**Os12g0169700 (Os12g0169700 protein) in Oryza sativa**

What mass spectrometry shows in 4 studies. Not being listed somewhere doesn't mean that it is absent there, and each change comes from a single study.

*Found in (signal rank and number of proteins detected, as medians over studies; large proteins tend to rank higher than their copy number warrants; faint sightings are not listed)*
- leaf | no. 1000 of 7800 (3 studies, 640 to 1800)
- cultured cells | no. 600 of 1900 (1 study)
- seed | no. 1300 of 6000 (1 study)

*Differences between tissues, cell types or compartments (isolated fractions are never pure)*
- seed vs leaf — Oryza sativa — 2.1× lower (n=3)